== LOC100781350 serine--tRNA ligase in Glycine max ==

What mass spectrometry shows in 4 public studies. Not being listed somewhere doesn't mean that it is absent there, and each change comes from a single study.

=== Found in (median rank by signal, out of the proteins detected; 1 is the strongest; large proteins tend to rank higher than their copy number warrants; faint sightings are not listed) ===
- tofu; no. 440 of 1300 (1 study)
- miso (microbial community with Glycine max); no. 500 of 1200 (1 study)
- leaf; no. 1300 of 7200 (1 study)
- alternative protein food; no. 1700 of 4300 (1 study)
- root; no. 2000 of 5500 (1 study)